Streptomyces coelicolor Membrane protein (SCO3048)

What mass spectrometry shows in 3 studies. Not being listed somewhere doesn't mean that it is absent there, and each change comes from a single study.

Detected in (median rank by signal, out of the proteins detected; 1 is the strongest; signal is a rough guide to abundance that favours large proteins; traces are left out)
- cultured cells  no. 1000 of 1800 (3 studies, 870 to 1200)

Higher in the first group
- strain 2H1A vs wild type, in Streptomyces coelicolor colonies grown on SFM agar: 2.6-fold (n=3)
- strain 8H1B vs wild type, in Streptomyces coelicolor colonies grown on SFM agar: 2.3-fold (n=3)
- strain 9H1B vs wild type, in Streptomyces coelicolor colonies grown on SFM agar: 2.4-fold (n=3)